## Caenorhabditis elegans CELE_R02F2.9 Large ribosomal subunit protein mL62

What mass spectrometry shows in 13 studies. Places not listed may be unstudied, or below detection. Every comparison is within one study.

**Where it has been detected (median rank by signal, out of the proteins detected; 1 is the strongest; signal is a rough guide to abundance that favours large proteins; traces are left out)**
whole organism	no. 1600 of 4100 (4 studies, 1000 to 2200)
whole body	no. 1800 of 5100 (3 studies, 1800 to 2100)
larva	no. 1500 of 3300 (1 study)
young adult	no. 1900 of 5200 (2 studies, 1400 to 2500)
gonad	no. 1400 of 2500 (1 study)
adult worm	no. 1400 of 2100 (1 study)
dauer larva	no. 2000 of 3100 (1 study)
whole animal	no. 2800 of 6000 (1 study)

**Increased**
tif-1A RNAi vs control RNAi at adult day 12 — whole adult Caenorhabditis elegans worms fed E. coli HT115 — 1.6-fold (n=5)

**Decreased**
adult day 10 vs adult day 1 — single whole adult Caenorhabditis elegans worms — 2.2-fold (n=10)
adult day 5 vs adult day 1 — single whole adult Caenorhabditis elegans worms — 2.2-fold (n=11)
adult day 12 vs adult day 2, both control RNAi — whole adult Caenorhabditis elegans worms fed E. coli HT115 — 2.2-fold (n=5)

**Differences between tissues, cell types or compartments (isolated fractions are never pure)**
gonad vs intestine, single-worm tissue — Caenorhabditis elegans — 4.3-fold higher (n=6)
gonad vs intestine, tissue pooled from five worms — Caenorhabditis elegans — 4.2-fold higher (n=4)